P18528 (Ig heavy chain V region 6.96), Mus musculus

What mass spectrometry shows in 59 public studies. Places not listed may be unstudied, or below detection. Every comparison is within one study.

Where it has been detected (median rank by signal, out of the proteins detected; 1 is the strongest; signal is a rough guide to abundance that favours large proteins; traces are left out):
  ascites — rank 160 of 1500 (2 studies, 86 to 230)
  blood serum — rank 130 of 840 (3 studies, 130 to 140)
  blood plasma — rank 150 of 460 (11 studies, middle half 140 to 190)
  cerebrospinal fluid — rank 450 of 1600 (2 studies, 360 to 540)
  bloodstream-form parasites (Trypanosoma brucei brucei with Mus musculus) — rank 940 of 5300 (1 study)
  urine — rank 330 of 640 (1 study)
  bronchoalveolar lavage fluid — rank 580 of 1900 (2 studies, 180 to 970)
  epididymal white adipose tissue — rank 1200 of 4400 (3 studies, 800 to 3000)
  subcutaneous adipose tissue — rank 1500 of 6200 (2 studies, 1100 to 2000)
  visceral adipose tissue — rank 2300 of 6300 (2 studies, 1800 to 2700)
  kidney glomerulus — rank 2900 of 8800 (1 study)
  brown adipose tissue — rank 2700 of 7000 (2 studies, 2500 to 2900)
  splenic red pulp macrophages — rank 2600 of 6400 (1 study)
  liver — rank 3300 of 6800 (12 studies, middle half 2900 to 4500)
  left ventricle — rank 2900 of 5000 (2 studies, 2800 to 3000)
  kidney — rank 3300 of 5900 (4 studies, 1800 to 4600)
  colon — rank 4100 of 8800 (1 study)
  small intestine — rank 3800 of 6900 (1 study)
  spleen B cells — rank 3500 of 5900 (2 studies, 3200 to 3900)
  intestine — rank 4600 of 8000 (1 study)
  lung — rank 4800 of 7900 (3 studies, 2000 to 5300)
  thoracic aorta — rank 5200 of 7900 (1 study)
  activated B cells — rank 5400 of 7800 (2 studies, 4800 to 5900)

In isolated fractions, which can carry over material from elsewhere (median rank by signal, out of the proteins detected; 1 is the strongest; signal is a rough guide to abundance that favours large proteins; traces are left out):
  blood serum, chylomicrons — rank 86 of 320 (1 study)
  blood serum, depleted of abundant proteins — rank 140 of 570 (1 study)
  blood serum, glycoprotein enrichment — rank 150 of 600 (1 study)
  blood serum, HDL — rank 170 of 610 (1 study)

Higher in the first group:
  12 days after Trypanosoma brucei brucei infection vs before infection, in control Black mice — blood plasma of C57BL/6 (Black) mice — 4.1-fold (n=3)
  12 days after Trypanosoma brucei brucei infection vs before infection, in haptoglobin-knockout mice — blood plasma of haptoglobin-knockout mice — 8.5-fold (n=3)
  malaria-associated ARDS at 7 days post-infection vs uninfected control — TCA/acetone-precipitated serum of adult male DBA/2 mice — 2.6-fold (n=4)
  malaria-associated ARDS at 9 days post-infection vs uninfected control — TCA/acetone-precipitated serum of adult male DBA/2 mice — 22-fold (n=4)
  CDAHFD vs regular chow — liver of mice — 1.7-fold (n=6)
  bleomycin (21 days) vs PBS, in wild type — lung of adult C57BL/6J mice — 1.7-fold (n=3)
  old (20 months) vs young (3 months) — right atrium of male C57BL/6J mice — 3.1-fold (n=5)
  4 weeks vs 1 week of age — spleen of C57BL/6J mice — 2.5-fold (n=10)
  old (20 months) vs young (3 months) — ventricular septum of male C57BL/6J mice — 2.9-fold (n=5)

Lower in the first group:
  activated vs naive — primary B cells from mouse lymph nodes — 1.5-fold (n=3)
  anti-IgM (40 h) vs naive — B cells purified from lymph nodes of adult C57BL/6 mice — 2-fold (n=3)
  anti-IgM + anti-CD40 (40 h) vs naive — B cells purified from lymph nodes of adult C57BL/6 mice — 2.8-fold (n=3)
  anti-IgM + anti-CD40 + IL-4 (40 h) vs naive — B cells purified from lymph nodes of adult C57BL/6 mice — 2.5-fold (n=3)
  anti-IgM + IL-4 (40 h) vs naive — B cells purified from lymph nodes of adult C57BL/6 mice — 2.7-fold (n=3)
  5 days after Trypanosoma brucei brucei infection vs before infection, in control Black mice — blood plasma of C57BL/6 (Black) mice — 3.8-fold (n=4)
  sepsis-associated acute kidney injury vs sepsis without kidney injury, both 24 h after LPS — kidney of adult male C57BL/6 mice — quantified only in sepsis (n=6)
  C26 tumour-bearing cachexia vs PBS control, both vehicle-treated — liver of adult male CD2F1 mice — 2.3-fold (n=4)
  Adh5 knockout vs wild type, both bleomycin-treated — lung of adult C57BL/6J mice — 1.5-fold (n=3)